# PSF2 (DNA replication complex GINS protein PSF2) in Saccharomyces cerevisiae [P40359]

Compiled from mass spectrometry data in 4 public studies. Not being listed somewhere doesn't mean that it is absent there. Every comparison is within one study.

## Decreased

tunicamycin (4 h) vs untreated, in wild-type Saccharomyces cerevisiae cells grown in SCD medium: 2.1-fold (n=4)
tunicamycin (4 h) vs untreated, in rpn4 deletion cells, in wild-type Saccharomyces cerevisiae cells grown in SCD medium: 2-fold (n=4)
nitrogen limitation (C/N 30) vs carbon limitation, in Saccharomyces cerevisiae chemostat cultures at dilution rate 0.2 per hour: 1.5-fold (n=2)
nitrogen limitation (C/N 50) vs carbon limitation, in Saccharomyces cerevisiae chemostat cultures at dilution rate 0.2 per hour: 1.9-fold (n=2)

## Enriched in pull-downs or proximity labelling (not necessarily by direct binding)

HA-PUB1 mutant N pull-down vs background control pull-down, in anti-HA pull-downs from Saccharomyces cerevisiae cell lysates: 2.1-fold (n=5)
GFP-Psf2 pull-down vs untagged control, S phase, in anti-GFP pull-downs from Saccharomyces cerevisiae cells: 1200-fold (n=3)
GFP-Psf2 pull-down vs untagged control, hydroxyurea-arrested S phase, in anti-GFP pull-downs from Saccharomyces cerevisiae cells: 1000-fold (n=3)